**top1 (DNA topoisomerase 1), Schizosaccharomyces pombe**

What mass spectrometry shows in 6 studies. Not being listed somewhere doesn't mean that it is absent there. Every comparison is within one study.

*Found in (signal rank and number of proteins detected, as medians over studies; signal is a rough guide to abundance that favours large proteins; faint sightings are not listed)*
- cultured cells — rank 1600 of 3000 (2 studies, 1500 to 1700)

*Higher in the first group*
- thiamine (4 h, slp1 repression) vs 0 h [fission yeast p41-nmt1:slp1 cells grown in EMM]: 1.7× (n=4)
- thiamine (5 h, slp1 repression) vs 0 h [fission yeast p41-nmt1:slp1 cells grown in EMM]: 1.8× (n=4)
- thiamine (6 h, slp1 repression) vs 0 h [fission yeast p41-nmt1:slp1 cells grown in EMM]: 2.1× (n=4)

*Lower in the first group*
- phosphate starvation for 12 h vs phosphate-replete medium [culture medium of Schizosaccharomyces pombe cells grown in defined synthetic medium for 12 h]: 1.5× (n=3)

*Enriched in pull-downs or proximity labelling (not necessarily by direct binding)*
- GFP-CENP-A (Cnp1) pull-down vs untagged control [anti-GFP pull-downs of MNase-solubilized chromatin from fission yeast cells]: 2200× (n=4)
- Hap2-GFP pull-down vs untagged control [anti-GFP pull-downs from fission yeast cells]: 5.2× (n=3)
- Ino80-3HA pull-down vs untagged control [anti-HA pull-downs from fission yeast cells]: quantified only in Ino80-HA bait (n=3)
- Bin3-Protein A pull-down vs untagged control pull-down [Protein A pull-downs from Schizosaccharomyces pombe cells]: quantified only in Bin3 bait (n=2)